== Hemoglobin subunit alpha (HBA) in Canis lupus ==

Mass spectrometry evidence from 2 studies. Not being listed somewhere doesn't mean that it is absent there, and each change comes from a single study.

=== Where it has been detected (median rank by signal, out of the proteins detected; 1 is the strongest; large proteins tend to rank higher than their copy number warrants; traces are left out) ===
  mammary gland stroma [rank 6 of 160 (1 study)]
  blood plasma [rank 17 of 220 (1 study)]

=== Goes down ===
  cancer-associated stroma vs matched normal stroma — laser-capture microdissected stroma of canine simple mammary carcinoma tissue — 3.7-fold (n=14)